DG 35:4

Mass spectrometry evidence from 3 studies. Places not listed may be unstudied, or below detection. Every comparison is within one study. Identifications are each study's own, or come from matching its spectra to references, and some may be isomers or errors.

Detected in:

• blood plasma (Homo sapiens) [1 study]
• liver (Homo sapiens) [1 study]
• blood plasma (Rattus norvegicus) [1 study]
• hippocampus (Rattus norvegicus) [1 study]

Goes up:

• 8 weeks of endurance training vs sedentary control — white adipose tissue of adult male F344 rats — 3.1x (n=5)